== Homo sapiens BBS1, BBSome complex member BBS1 [Q8NFJ9] ==

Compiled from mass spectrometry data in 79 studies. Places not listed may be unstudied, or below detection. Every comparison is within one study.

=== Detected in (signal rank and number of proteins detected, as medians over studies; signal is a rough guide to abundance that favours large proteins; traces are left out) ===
- neuroepithelial stem cells  #1100 of 3200 (1 study)
- differentiated neurons  #1100 of 3200 (1 study)
- EGI-1 cells  #2100 of 5800 (1 study)
- medulla oblongata  #1700 of 2900 (1 study)
- mesenchymal stem cells  #2700 of 6300 (1 study)
- kidney  #2800 of 6400 (1 study)
- germinal vesicle oocytes  #2700 of 6000 (1 study)
- perirhinal cortex  #2500 of 4900 (1 study)
- sperm  #2500 of 5000 (3 studies, 2200 to 3000)
- bronchial epithelial cells  #2200 of 3700 (1 study)
- HMC3 cells  #3400 of 8200 (1 study)
- nasal epithelium ALI culture (Homo sapiens with Severe acute respiratory syndrome coronavirus 2)  #2500 of 4300 (1 study)
- articular chondrocytes  #3200 of 7200 (1 study)
- nasal epithelium ALI culture  #2500 of 4300 (1 study)
- cortical organoids  #2800 of 4800 (1 study)
- dermal fibroblasts  #3600 of 7500 (2 studies, 2800 to 4300)
- craniopharyngioma  #2500 of 3600 (1 study)
- MAST109 cells  #3900 of 8700 (1 study)
- 2-cell embryo  #3400 of 6100 (1 study)
- Mast97 cells  #4100 of 8700 (1 study)
- THP-1 cells  #3700 of 7100 (1 study)
- HEK293 cells  #4100 of 8500 (4 studies, 2600 to 5300)
- midbrain organoids  #3600 of 6300 (1 study)
- bronchoalveolar lavage fluid  #3100 of 4600 (1 study)
- A549 cells  #3800 of 6700 (2 studies, 3100 to 4500)
- KCNR cells  #4400 of 8700 (1 study)
- testis  #3700 of 5700 (1 study)
- medulloblastoma  #4300 of 7700 (2 studies, 4000 to 4700)
- prostate cancer organoids  #4200 of 7100 (1 study)
- iPSC-derived dopaminergic neurons  #4800 of 8800 (1 study)
- HEK293T cells  #4700 of 8500 (3 studies, 1400 to 5100)
- D283 Med cells  #5100 of 9600 (1 study)
- medulloblastoma tumor  #4800 of 8300 (1 study)
- Ishikawa cells  #4300 of 6800 (1 study)
- pancreatic islets  #4500 of 6900 (1 study)
- glioblastoma  #5000 of 8300 (2 studies, 4100 to 5800)
- iPSC-derived retinal pigment epithelium  #4800 of 7600 (1 study)
- iPSC-derived astrocytes  #4600 of 6900 (2 studies, 4400 to 4800)
- lentoid bodies  #5300 of 8700 (1 study)
- adrenal gland  #4700 of 6900 (2 studies, 4200 to 5200)
- kidney tubular epithelial cells  #5500 of 9200 (1 study)
- foreskin fibroblasts  #5500 of 9000 (1 study)
- prefrontal cortex  #5400 of 8500 (1 study)
- HCT116 cells  #5700 of 9100 (2 studies, 4900 to 6500)
- embryoid bodies  #5900 of 9000 (1 study)
- LNCaP cells  #5900 of 8800 (1 study)
- iPSC-derived neural cells  #5700 of 8300 (1 study)
- PC-3 cells  #6200 of 9000 (1 study)
- T-REx-293 cells  #6200 of 8900 (1 study)
- NCI-H660 cells  #6600 of 9500 (1 study)
- Huh7 cells  #6800 of 9800 (3 studies, 5400 to 7300)

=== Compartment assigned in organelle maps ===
- cytosol  HEK293 cells, SGBS preadipocytes

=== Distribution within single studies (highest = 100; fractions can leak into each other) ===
- MOLT-14 cells 100, DND-41 cells 91, RPMI-8402 cells 75, BE-13 cells 72, down to SEM cells 19

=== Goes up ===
- conversion into adipocyte-like cells vs non-converted fibroblasts — normal human dermal fibroblasts cultured in vitro — quantified only in Adipocyte-like (n=6)
- embryoid body differentiation vs undifferentiated stem cells — embryoid bodies differentiated from human H9 embryonic stem cells vs human H9 embryonic stem cells — 1.9× (n=3)
- embryoid body differentiation vs undifferentiated stem cells — embryoid bodies differentiated from human HS980 embryonic stem cells vs human HS980 embryonic stem cells — 1.3× (n=3)
- YRDC knockdown vs control knockdown, both in high threonine medium — human GSC456 glioblastoma stem cells — 1.4× (n=4)
- auxin-induced UPF1 depletion (15 h) vs DMSO — human HCT116 cells with auxin-inducible degron-tagged UPF1 — 1.7× (n=5)
- auxin-induced UPF1 depletion (18 h) vs DMSO — human HCT116 cells with auxin-inducible degron-tagged UPF1 — 1.7× (n=5)
- auxin-induced UPF1 depletion (24 h) vs DMSO — human HCT116 cells with auxin-inducible degron-tagged UPF1 — 1.7× (n=4)
- Inflachromene (5 days) vs untreated — proliferative early-passage human IMR90 lung fibroblasts — quantified only in Inflachromene (n=3)
- serum starvation (0.01% FBS, 1 day) vs complete medium — proliferative early-passage human IMR90 lung fibroblasts — 1.9× (n=3)
- Ngn2-induced neurons (18 days) vs hiPSCs — human hiPSC-derived Ngn2-induced neurons vs human hiPSCs — 15× (n=2)
- day 4 vs day 0 of neuronal differentiation — H9 human embryonic stem cells differentiating into induced neurons by NGN2 induction — 1.6× (n=2)
- day 6 vs day 0 of neuronal differentiation — H9 human embryonic stem cells differentiating into induced neurons by NGN2 induction — 1.8× (n=2)
- day 8 vs day 0 of neuronal differentiation — H9 human embryonic stem cells differentiating into induced neurons by NGN2 induction — 2.1× (n=2)
- day 10 vs day 0 of neuronal differentiation — H9 human embryonic stem cells differentiating into induced neurons by NGN2 induction — 2.3× (n=2)
- day 12 vs day 0 of neuronal differentiation — H9 human embryonic stem cells differentiating into induced neurons by NGN2 induction — 2.2× (n=2)
- ATG12 knockout vs wild type — human H9 embryonic stem cell-derived induced neurons at day 20 of differentiation — 1.5× (n=4)
- day 14 of neuronal induction vs undifferentiated iPSCs — human iPSC-derived cells carrying doxycycline-inducible NGN2, cultured feeder-free — quantified only in Day 14 neurons (n=3)
- passage 0 vs day 17 of differentiation — human induced pluripotent stem cells differentiated into keratinocytes in culture — 1.6× (n=5)
- day 28 of neuronal differentiation vs undifferentiated iPSCs — human KOLF2.1J iPSCs differentiated into neurons in culture — 2× (n=5)
- day 3 vs day 0 of neuronal induction, 2D culture — human ReNcell neural stem cells differentiated into neurons — 1.7× (n=2)
- day 8 vs day 0 of neuronal induction, 2D culture — human ReNcell neural stem cells differentiated into neurons — 2.5× (n=2)
- day 18 vs day 0 of neuronal induction, 2D culture — human ReNcell neural stem cells differentiated into neurons — 2.3× (n=2)
- day 3 vs day 0 of neuronal induction, 3D culture — human ReNcell neural stem cells differentiated into neurons — 1.5× (n=2); this study has 2 more such comparisons
- differentiated vs undifferentiated, wild type — human SH-SY5Y neuroblastoma cells — 2× (n=3)
- differentiation for 10 days vs undifferentiated, wild type — human SH-SY5Y neuroblastoma cells — 1.9× (n=3)

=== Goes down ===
- 60 days of differentiation vs undifferentiated stem cells — human neocortex-derived neuroepithelial stem cell cultures — 1.7× (n=3)
- 90 days of differentiation vs undifferentiated stem cells — human neocortex-derived neuroepithelial stem cell cultures — 2× (n=3)
- 120 days of differentiation vs undifferentiated stem cells — human neocortex-derived neuroepithelial stem cell cultures — 2.4× (n=2)
- rosiglitazone vs solvent control — adipocytes differentiated in culture from stromal vascular fraction cells of human subcutaneous adipose tissue — 2.4× (n=7)
- p53 signature vs FOXJ1-negative epithelium — laser-microdissected epithelial cells from human fallopian tube lesions and high-grade serous carcinoma — 2× (n=5)
- invasive carcinoma vs FOXJ1-negative epithelium — laser-microdissected epithelial cells from human fallopian tube lesions and high-grade serous carcinoma — 2× (n=6)
- iPSC 201B7 vs parental dermal fibroblasts — human induced pluripotent stem cells 201B7 vs human dermal fibroblasts HDF1388 in culture — 1.8× (n=3)
- PUM2 siRNA vs non-targeting siRNA — human KGN granulosa tumor cells — 2.2× (n=3)
- day 59 duct-like organoids vs day 13 pancreatic progenitors — pancreatic cells differentiated in vitro from human embryonic stem cell line HUES8 — 1.4× (n=3)
- JNJ-64619178 plus indisulam (96 h) vs DMSO — human PSN1 pancreatic cancer cells — 2.6× (n=8)
- 48 h after enzymatic dissociation vs undissociated monolayer — human induced pluripotent stem cell-derived retinal pigment epithelium monolayers — 1.3× (n=3)
- rosiglitazone vs DMSO (8 days) — in vitro differentiated human SGBS adipocytes — 1.5× (n=3)

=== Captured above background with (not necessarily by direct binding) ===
- FLAG-USP19 pull-down vs FLAG-MXRA8 pull-down — anti-FLAG pull-downs from human HEK293T cells — quantified only in USP19 bait (n=4)

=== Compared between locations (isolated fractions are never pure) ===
- FOXJ1-positive vs FOXJ1-negative epithelium — laser-microdissected epithelial cells from human fallopian tube lesions and high-grade serous carcinoma — 2.4× higher (n=25)
- nucleus vs whole cell input — human neural stem cells — 1.6× lower (n=4)
- nucleus vs cytosol — human neural stem cells — 1.8× lower (n=4)